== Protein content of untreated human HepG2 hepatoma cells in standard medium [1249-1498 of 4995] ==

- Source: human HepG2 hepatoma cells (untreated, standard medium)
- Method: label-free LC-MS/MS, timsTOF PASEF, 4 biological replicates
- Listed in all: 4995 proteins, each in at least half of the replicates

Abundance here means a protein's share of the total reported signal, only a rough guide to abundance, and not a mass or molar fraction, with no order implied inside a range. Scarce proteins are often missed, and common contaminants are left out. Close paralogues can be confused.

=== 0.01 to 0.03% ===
- ACADVL – Very long-chain specific acyl-CoA dehydrogenase, mitochondrial [P49748]
- ACSF2 – Medium-chain acyl-CoA ligase ACSF2, mitochondrial [Q96CM8]
- ACSL5 – Long-chain-fatty-acid--CoA ligase 5 [Q9ULC5]
- ALDH6A1 – Methylmalonate-semialdehyde/malonate-semialdehyde dehydrogenase [acylating], mitochondrial [Q02252]
- AP3D1 – AP-3 complex subunit delta-1 [O14617]
- ARHGAP1 – Rho GTPase-activating protein 1 [Q07960]
- ASNS – Asparagine synthetase [glutamine-hydrolyzing] [P08243]
- ATP5MK – ATP synthase F(0) complex subunit k, mitochondrial [Q96IX5]
- ATP5PF – ATP synthase peripheral stalk subunit F6, mitochondrial [P18859]
- ATP6V1E1 – V-type proton ATPase subunit E 1 [P36543]
- ATP6V1G1 – V-type proton ATPase subunit G 1 [O75348]
- ATXN10 – Ataxin-10 [Q9UBB4]
- BCAM – Basal cell adhesion molecule [P50895]
- BCAS2 – Pre-mRNA-splicing factor SPF27 [O75934]
- BLMH – Bleomycin hydrolase [Q13867]
- BUB3 – Mitotic checkpoint protein BUB3 [O43684]
- CADM1 – Cell adhesion molecule 1 [Q9BY67]
- CAP2 – Adenylyl cyclase-associated protein 2 [P40123]
- CARS2 – Probable cysteine--tRNA ligase, mitochondrial [Q9HA77]
- CBX1 – Chromobox protein homolog 1 [P83916]
- CBX5 – Chromobox protein homolog 5 [P45973]
- CDC5L – Cell division cycle 5-like protein [Q99459]
- CDH2 – Cadherin-2 [P19022]
- CDK6 – Cyclin-dependent kinase 6 [Q00534]
- CHERP – Calcium homeostasis endoplasmic reticulum protein [Q8IWX8]
- CLNS1A – Methylosome subunit pICln [P54105]
- CLUH – Clustered mitochondria protein homolog [O75153]
- COASY – Bifunctional coenzyme A synthase [Q13057]
- COLGALT1 – Procollagen galactosyltransferase 1 [Q8NBJ5]
- COPS2 – COP9 signalosome complex subunit 2 [P61201]
- COQ9 – Ubiquinone biosynthesis protein COQ9, mitochondrial [O75208]
- COX6C – Cytochrome c oxidase subunit 6C [P09669]
- CPPED1 – Serine/threonine-protein phosphatase CPPED1 [Q9BRF8]
- CPVL – Probable serine carboxypeptidase CPVL [Q9H3G5]
- CRIP2 – Cysteine-rich protein 2 [P52943]
- CTNNBL1 – Beta-catenin-like protein 1 [Q8WYA6]
- CTPS1 – CTP synthase 1 [P17812]
- CTSC – Dipeptidyl peptidase 1 [P53634]
- CYP27A1 – Sterol 26-hydroxylase, mitochondrial [Q02318]
- DAP3 – Small ribosomal subunit protein mS29 [P51398]
- DCTN1 – Dynactin subunit 1 [Q14203]
- DDI2 – Protein DDI1 homolog 2 [Q5TDH0]
- DECR1 – 2,4-dienoyl-CoA reductase [(3E)-enoyl-CoA-producing], mitochondrial [Q16698]
- DENR – Density-regulated protein [O43583]
- DHFR – Dihydrofolate reductase [P00374]
- DIABLO – Diablo IAP-binding mitochondrial protein [Q9NR28]
- DLAT – Dihydrolipoyllysine-residue acetyltransferase component of pyruvate dehydrogenase complex, mitochondrial [P10515]
- DNAJC9 – DnaJ homolog subfamily C member 9 [Q8WXX5]
- DNM1L – Dynamin-1-like protein [O00429]
- DRG1 – Developmentally-regulated GTP-binding protein 1 [Q9Y295]
- DYNC1I2 – Cytoplasmic dynein 1 intermediate chain 2 [Q13409]
- EDC4 – Enhancer of mRNA-decapping protein 4 [Q6P2E9]
- EIF1 – Eukaryotic translation initiation factor 1 [P41567]
- EIF2B1 – Translation initiation factor eIF2B subunit alpha [Q14232]
- EIF4G2 – Eukaryotic translation initiation factor 4 gamma 2 [P78344]
- ELMO2 – Engulfment and cell motility protein 2 [Q96JJ3]
- ENY2 – Transcription and mRNA export factor ENY2 [Q9NPA8]
- EXOSC3 – Exosome complex component RRP40 [Q9NQT5]
- EXOSC6 – Exosome complex component MTR3 [Q5RKV6]
- FAM114A1 – Protein NOXP20 [Q8IWE2]
- FARP1 – FERM, ARHGEF and pleckstrin domain-containing protein 1 [Q9Y4F1]
- FDX1 – Adrenodoxin, mitochondrial [P10109]
- FKBP2 – Peptidyl-prolyl cis-trans isomerase FKBP2 [P26885]
- FN3K – Fructosamine-3-kinase [Q9H479]
- FRAS1 – Extracellular matrix organizing protein FRAS1 [Q86XX4]
- FTL – Ferritin light chain [P02792]
- FXR1 – RNA-binding protein FXR1 [P51114]
- GADD45GIP1 – Large ribosomal subunit protein mL64 [Q8TAE8]
- GALE – UDP-glucose 4-epimerase [Q14376]
- GATD3 – Glutamine amidotransferase-like class 1 domain-containing protein 3, mitochondrial [P0DPI2]
- GCLM – Glutamate--cysteine ligase regulatory subunit [P48507]
- GFM1 – Elongation factor G, mitochondrial [Q96RP9]
- GGCT – Gamma-glutamylcyclotransferase [O75223]
- GK – Glycerol kinase [P32189]
- GLB1 – Beta-galactosidase [P16278]
- GMPR2 – GMP reductase 2 [Q9P2T1]
- GNPNAT1 – Glucosamine 6-phosphate N-acetyltransferase [Q96EK6]
- GOLPH3 – Golgi phosphoprotein 3 [Q9H4A6]
- GPS1 – COP9 signalosome complex subunit 1 [Q13098]
- GSTK1 – Glutathione S-transferase kappa 1 [Q9Y2Q3]
- GTF2F2 – General transcription factor IIF subunit 2 [P13984]
- H1-10 – Histone H1.10 [Q92522]
- HEBP2 – Heme-binding protein 2 [Q9Y5Z4]
- HGS – Hepatocyte growth factor-regulated tyrosine kinase substrate [O14964]
- HIGD2A – HIG1 domain family member 2A, mitochondrial [Q9BW72]
- HMBS – Porphobilinogen deaminase [P08397]
- HMOX2 – Heme oxygenase 2 [P30519]
- HNRNPUL2 – Heterogeneous nuclear ribonucleoprotein U-like protein 2 [Q1KMD3]
- HOOK1 – Protein Hook homolog 1 [Q9UJC3]
- HPRT1 – Hypoxanthine-guanine phosphoribosyltransferase [P00492]
- HSP90AB4P – Putative heat shock protein HSP 90-beta 4 [Q58FF6]
- HUWE1 – E3 ubiquitin-protein ligase HUWE1 [Q7Z6Z7]
- IKBIP – Inhibitor of nuclear factor kappa-B kinase-interacting protein [Q70UQ0]
- ILVBL – 2-hydroxyacyl-CoA lyase 2 [A1L0T0]
- IRF2BP2 – Interferon regulatory factor 2-binding protein 2 [Q7Z5L9]
- IRGQ – Immunity-related GTPase family Q protein [Q8WZA9]
- IST1 – IST1 homolog [P53990]
- IVD – Isovaleryl-CoA dehydrogenase, mitochondrial [P26440]
- KYAT3 – Kynurenine--oxoglutarate transaminase 3 [Q6YP21]
- KYNU – Kynureninase [Q16719]
- LANCL1 – Glutathione S-transferase LANCL1 [O43813]
- LBR – Delta(14)-sterol reductase LBR [Q14739]
- LEO1 – RNA polymerase-associated protein LEO1 [Q8WVC0]
- LRRFIP1 – Leucine-rich repeat flightless-interacting protein 1 [Q32MZ4]
- LSM14B – Protein LSM14 homolog B [Q9BX40]
- LSM3 – U6 snRNA-associated Sm-like protein LSm3 [P62310]
- LUC7L3 – Luc7-like protein 3 [O95232]
- LZTFL1 – Leucine zipper transcription factor-like protein 1 [Q9NQ48]
- MAPRE2 – Microtubule-associated protein RP/EB family member 2 [Q15555]
- MAT2B – Methionine adenosyltransferase 2 subunit beta [Q9NZL9]
- MCM7 – DNA replication licensing factor MCM7 [P33993]
- MCMBP – Mini-chromosome maintenance complex-binding protein [Q9BTE3]
- MCTS1 – Malignant T-cell-amplified sequence 1 [Q9ULC4]
- MED12L – Mediator of RNA polymerase II transcription subunit 12-like protein [Q86YW9]
- MGST1 – Microsomal glutathione S-transferase 1 [P10620]
- MINPP1 – Multiple inositol polyphosphate phosphatase 1 [Q9UNW1]
- MKRN2 – E3 ubiquitin-protein ligase makorin-2 [Q9H000]
- MOB1B – MOB kinase activator 1B [Q7L9L4]
- MRPL11 – Large ribosomal subunit protein uL11m [Q9Y3B7]
- MRPL15 – Large ribosomal subunit protein uL15m [Q9P015]
- MRPL4 – Large ribosomal subunit protein uL4m [Q9BYD3]
- MRPL49 – Large ribosomal subunit protein mL49 [Q13405]
- MRPS23 – Small ribosomal subunit protein mS23 [Q9Y3D9]
- MRPS28 – Small ribosomal subunit protein bS1m [Q9Y2Q9]
- MRPS31 – Small ribosomal subunit protein mS31 [Q92665]
- MRTO4 – mRNA turnover protein 4 homolog [Q9UKD2]
- MSH6 – DNA mismatch repair protein Msh6 [P52701]
- MYH10 – Myosin-10 [P35580]
- MYL6 – Myosin light polypeptide 6 [P60660]
- MYO1B – Unconventional myosin-Ib [O43795]
- NCBP1 – Nuclear cap-binding protein subunit 1 [Q09161]
- NDRG2 – Protein NDRG2 [Q9UN36]
- NDUFA13 – NADH dehydrogenase [ubiquinone] 1 alpha subcomplex subunit 13 [Q9P0J0]
- NDUFA6 – NADH dehydrogenase [ubiquinone] 1 alpha subcomplex subunit 6 [P56556]
- NDUFS2 – NADH dehydrogenase [ubiquinone] iron-sulfur protein 2, mitochondrial [O75306]
- NDUFS8 – NADH dehydrogenase [ubiquinone] iron-sulfur protein 8, mitochondrial [O00217]
- NHP2 – H/ACA ribonucleoprotein complex subunit 2 [Q9NX24]
- NIT2 – Omega-amidase NIT2 [Q9NQR4]
- NOP2 – 28S rRNA (cytosine(4447)-C(5))-methyltransferase [P46087]
- NOP56 – Nucleolar protein 56 [O00567]
- NPLOC4 – Nuclear protein localization protein 4 homolog [Q8TAT6]
- NSF – Vesicle-fusing ATPase [P46459]
- NTMT1 – N-terminal Xaa-Pro-Lys N-methyltransferase 1 [Q9BV86]
- NUP35 – Nucleoporin NUP35 [Q8NFH5]
- OCIAD1 – OCIA domain-containing protein 1 [Q9NX40]
- PBDC1 – Protein PBDC1 [Q9BVG4]
- PCYT1A – Choline-phosphate cytidylyltransferase A [P49585]
- PCYT2 – Ethanolamine-phosphate cytidylyltransferase [Q99447]
- PDAP1 – 28 kDa heat- and acid-stable phosphoprotein [Q13442]
- PDLIM5 – PDZ and LIM domain protein 5 [Q96HC4]
- PDZD2 – PDZ domain-containing protein 2 [O15018]
- PEG3 – Paternally-expressed gene 3 protein [Q9GZU2]
- PES1 – Pescadillo homolog [O00541]
- PFDN4 – Prefoldin subunit 4 [Q9NQP4]
- PGP – Glycerol-3-phosphate phosphatase [A6NDG6]
- PHF10 – PHD finger protein 10 [Q8WUB8]
- PHYHIPL – Phytanoyl-CoA hydroxylase-interacting protein-like [Q96FC7]
- PLS1 – Plastin-1 [Q14651]
- PMPCB – Mitochondrial-processing peptidase subunit beta [O75439]
- PNN – Pinin [Q9H307]
- PNO1 – RNA-binding protein PNO1 [Q9NRX1]
- POLDIP2 – Polymerase delta-interacting protein 2 [Q9Y2S7]
- POLDIP3 – Polymerase delta-interacting protein 3 [Q9BY77]
- POLR1C – DNA-directed RNA polymerases I and III subunit RPAC1 [O15160]
- POLR2B – DNA-directed RNA polymerase II subunit RPB2 [P30876]
- PPM1A – Protein phosphatase 1A [P35813]
- PRRC1 – Protein PRRC1 [Q96M27]
- PRXL2A – Peroxiredoxin-like 2A [Q9BRX8]
- PSMD10 – 26S proteasome non-ATPase regulatory subunit 10 [O75832]
- PSMD8 – 26S proteasome non-ATPase regulatory subunit 8 [P48556]
- PSMG1 – Proteasome assembly chaperone 1 [O95456]
- RAB1B – Ras-related protein Rab-1B [Q9H0U4]
- RAB6A – Ras-related protein Rab-6A [P20340]
- RABGEF1 – Rab5 GDP/GTP exchange factor [Q9UJ41]
- RBM12 – RNA-binding protein 12 [Q9NTZ6]
- RBM25 – RNA-binding protein 25 [P49756]
- RCN1 – Reticulocalbin-1 [Q15293]
- REXO2 – Oligoribonuclease, mitochondrial [Q9Y3B8]
- RIDA – 2-iminobutanoate/2-iminopropanoate deaminase [P52758]
- RNASEH2C – Ribonuclease H2 subunit C [Q8TDP1]
- RNF114 – E3 ubiquitin-protein ligase RNF114 [Q9Y508]
- ROCK2 – Rho-associated protein kinase 2 [O75116]
- RPA1 – Replication protein A 70 kDa DNA-binding subunit [P27694]
- RPA2 – Replication protein A 32 kDa subunit [P15927]
- RPS4Y1 – Small ribosomal subunit protein eS4, Y isoform 1 [P22090]
- SAP18 – Histone deacetylase complex subunit SAP18 [O00422]
- SARS2 – Serine--tRNA ligase, mitochondrial [Q9NP81]
- SCAMP2 – Secretory carrier-associated membrane protein 2 [O15127]
- SCAMP3 – Secretory carrier-associated membrane protein 3 [O14828]
- SCCPDH – Saccharopine dehydrogenase-like oxidoreductase [Q8NBX0]
- SDF2 – Stromal cell-derived factor 2 [Q99470]
- SEC16A – Protein transport protein Sec16A [O15027]
- SEC23IP – SEC23-interacting protein [Q9Y6Y8]
- SEC24D – Protein transport protein Sec24D [O94855]
- SEPTIN11 – Septin-11 [Q9NVA2]
- SH3BGRL3 – SH3 domain-binding glutamic acid-rich-like protein 3 [Q9H299]
- SHPK – Sedoheptulokinase [Q9UHJ6]
- SKIC8 – Superkiller complex protein 8 [Q9GZS3]
- SLC25A6 – ADP/ATP translocase 3 [P12236]
- SLC4A1AP – Kanadaptin [Q9BWU0]
- SMC1A – Structural maintenance of chromosomes protein 1A [Q14683]
- SMC2 – Structural maintenance of chromosomes protein 2 [O95347]
- SMYD5 – Protein-lysine N-trimethyltransferase SMYD5 [Q6GMV2]
- SNAP23 – Synaptosomal-associated protein 23 [O00161]
- SNRPF – Small nuclear ribonucleoprotein F [P62306]
- SNX3 – Sorting nexin-3 [O60493]
- SPAG9 – C-Jun-amino-terminal kinase-interacting protein 4 [O60271]
- SRSF5 – Serine/arginine-rich splicing factor 5 [Q13243]
- SRXN1 – Sulfiredoxin-1 [Q9BYN0]
- STAM – Signal transducing adapter molecule 1 [Q92783]
- STARD9 – StAR-related lipid transfer protein 9 [Q9P2P6]
- STAT1 – Signal transducer and activator of transcription 1-alpha/beta [P42224]
- STAT3 – Signal transducer and activator of transcription 3 [P40763]
- STRN3 – Striatin-3 [Q13033]
- STX12 – Syntaxin-12 [Q86Y82]
- STX7 – Syntaxin-7 [O15400]
- STXBP3 – Syntaxin-binding protein 3 [O00186]
- SURF4 – Surfeit locus protein 4 [O15260]
- TAX1BP3 – Tax1-binding protein 3 [O14907]
- TBL2 – Transducin beta-like protein 2 [Q9Y4P3]
- THUMPD1 – THUMP domain-containing protein 1 [Q9NXG2]
- TIA1 – Cytotoxic granule associated RNA binding protein TIA1 [P31483]
- TIGAR – Fructose-2,6-bisphosphatase TIGAR [Q9NQ88]
- TIMM44 – Mitochondrial import inner membrane translocase subunit TIM44 [O43615]
- TJP1 – Tight junction protein 1 [Q07157]
- TK1 – Thymidine kinase, cytosolic [P04183]
- TMEM214 – Transmembrane protein 214 [Q6NUQ4]
- TMF1 – TATA element modulatory factor [P82094]
- TMX2 – Thioredoxin-related transmembrane protein 2 [Q9Y320]
- TOMM40 – Mitochondrial import receptor subunit TOM40 homolog [O96008]
- TPP2 – Tripeptidyl-peptidase 2 [P29144]
- TRIP13 – Pachytene checkpoint protein 2 homolog [Q15645]
- TSFM – Elongation factor Ts, mitochondrial [P43897]
- TTC38 – Tetratricopeptide repeat protein 38 [Q5R3I4]
- TUBAL3 – Tubulin alpha chain-like 3 [A6NHL2]
- TWF1 – Twinfilin-1 [Q12792]
- TYMS – Thymidylate synthase [P04818]
- UBA5 – Ubiquitin-like modifier-activating enzyme 5 [Q9GZZ9]
- UBE2O – (E3-independent) E2 ubiquitin-conjugating enzyme [Q9C0C9]
- UBXN1 – UBX domain-containing protein 1 [Q04323]
- UBXN4 – UBX domain-containing protein 4 [Q92575]
- UCHL5 – Ubiquitin carboxyl-terminal hydrolase isozyme L5 [Q9Y5K5]
- UFD1 – Ubiquitin recognition factor in ER-associated degradation protein 1 [Q92890]
- UPF1 – Regulator of nonsense transcripts 1 [Q92900]
- USP10 – Ubiquitin carboxyl-terminal hydrolase 10 [Q14694]
- USP9X – Ubiquitin carboxyl-terminal hydrolase 9X [Q93008]
- VBP1 – Prefoldin subunit 3 [P61758]
- VPS4B – Vacuolar protein sorting-associated protein 4B [O75351]
- XPO5 – Exportin-5 [Q9HAV4]
- ZCCHC3 – Zinc finger CCHC domain-containing protein 3 [Q9NUD5]